PA14_68800 Putative phosphate transport regulator in Pseudomonas aeruginosa

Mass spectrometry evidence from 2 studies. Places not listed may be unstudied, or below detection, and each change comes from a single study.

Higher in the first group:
- 6 h vs 1 h of growth [Pseudomonas aeruginosa PA14 liquid cultures]: 1.7× (n=4)

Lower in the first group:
- nutrient-replete growth vs 48 h nitrogen starvation [Pseudomonas aeruginosa UCBPP-PA14 cells in MOPS minimal medium]: 11× (n=4)
- 3 h vs 1 h of growth [Pseudomonas aeruginosa PA14 liquid cultures]: 1.7× (n=4)